Polar metabolites in human K562 leukemia cells extracted with a thiol-trapping buffer

K562 is a human chronic myeloid leukemia cell line grown in suspension. The cells were left untreated or exposed for four hours to DMSO, the antifolate methotrexate, the thiol-oxidizing agent diamide or the ATP synthase inhibitor oligomycin, and all these conditions are pooled here. Extraction used a chilled methanol buffer containing Ellman's reagent (DTNB), which caps free thiols such as reduced glutathione so they are not oxidized artificially during sample handling.

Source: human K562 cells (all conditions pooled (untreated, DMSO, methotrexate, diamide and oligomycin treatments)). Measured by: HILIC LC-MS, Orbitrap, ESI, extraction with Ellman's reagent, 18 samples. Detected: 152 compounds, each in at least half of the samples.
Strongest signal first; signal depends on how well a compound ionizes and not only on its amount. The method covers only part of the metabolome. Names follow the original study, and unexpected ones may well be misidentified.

1. Phosphocholine
2. Creatine
3. Lactic acid
4. Arginine
5. Proline
6. Glutamine
7. Glycerophosphocholine
8. Betaine
9. Histidine
10. Leucine
11. Isoleucine
12. Carnitine
13. CAR 2:0
14. Glutamic acid
15. Taurine
16. Asparagine
17. Phosphocreatine
18. Methionine
19. Citric acid
20. Pyridoxine
21. Tyrosine
22. Malic acid
23. CAR 5:0
24. 3-Methyl-2-oxovaleric acid
25. myo-Inositol
26. S-Adenosylmethionine
27. Alanine
28. Threonine
29. Valine
30. Glutathione
31. 5'-Methylthioadenosine
32. Tryptophan
33. Lysine
34. ATP
35. NAD+
36. beta-Alanine
37. Creatinine
38. Nicotinamide
39. Phenylalanine
40. CAR 4:0
41. 2-Hydroxyglutaric acid
42. GABA
43. Aspartic acid
44. UDP-hexose
45. CAR 3:0
46. Hydroxyproline or 5-Aminolevulinic acid
47. Cystathionine
48. UDP-N-acetylglucosamine
49. UTP
50. Sorbitol
51. 3-Phosphoglyceric acid
52. Itaconic acid
53. Biotin
54. N-Acetylserine
55. Serine
56. Uric acid
57. Ornithine
58. Adenine
59. Glucose
60. Carnosine
61. Fumaric acid
62. Methionine sulfoxide
63. Glyceric acid
64. Hypotaurine
65. Kynurenine
66. Glutathione disulfide
67. Succinic acid
68. 2-Oxoisovaleric acid
69. Xanthine
70. Palmitic acid
71. Argininosuccinic acid
72. Citrulline
73. Fructose 1,6-bisphosphate
74. Phosphoenolpyruvic acid
75. 2-Oxoglutaric acid
76. Pyridoxal
77. Pyruvic acid
78. Urocanic acid
79. N-Acetylaspartic acid
80. ADP
81. Glycine
82. CTP
83. cis-Aconitic acid
84. Fructose 6-phosphate or Glucose 1-phosphate
85. Glucose 6-phosphate
86. GTP
87. Choline
88. DHAP
89. Cystine
90. Deoxycytidine
91. Glycerol 3-phosphate
92. Acetyl-CoA
93. Fructose
94. UDP
95. Cytosine
96. S-Adenosylhomocysteine
97. Allantoin
98. NADH
99. Guanine
100. 3-Hydroxybutyric acid
101. Pipecolic acid
102. Sedoheptulose 7-phosphate
103. N-Formylmethionine
104. NADPH
105. AMP
106. N-Acetylglutamine
107. 2-Aminoadipic acid
108. Anserine
109. Folic acid
110. N-Acetylglutamic acid
111. NADP+
112. Homocitrulline
113. 3-Hydroxyisobutyric acid
114. Kynurenic acid
115. Orotic acid
116. Pseudouridine
117. Uracil
118. dATP
119. Ribose 5-phosphate or Ribulose 5-phosphate or 3-Methyllysine
120. Sarcosine
121. N-Acetylmethionine
122. IMP
123. Ribose 1-phosphate
124. AICAR
125. GDP
126. Phosphoethanolamine
127. Cytidine
128. 4-Aminobenzoic acid
129. 5-Hydroxyindoleacetic acid
130. Ureidosuccinic acid
131. cAMP
132. UMP
133. CDP
134. gamma-Glutamylalanine
135. Adenosine
136. N-Acetylphenylalanine
137. dCTP
138. Guanidoacetic acid
139. 2-Oxoadipic acid
140. Hypoxanthine
141. S-Methylcysteine
142. Erythrose 4-phosphate
143. dTMP
144. Phenylacetylglutamine
145. 3-Ureidopropionic acid
146. GMP
147. Xanthosine
148. Phosphoserine
149. CMP
150. PRPP
151. Glycineamide ribonucleotide
152. Thymidine

Phosphocholine, creatine, lactate and free amino acids such as arginine, proline and glutamine lead the list, as is typical for cultured proliferating cells. Reduced glutathione sits much lower than usual because Ellman's reagent converts free thiols into adducts, so the measured glutathione and other thiols do not reflect their true cellular amounts. The pool mixes oxidant- and drug-treated cells with controls.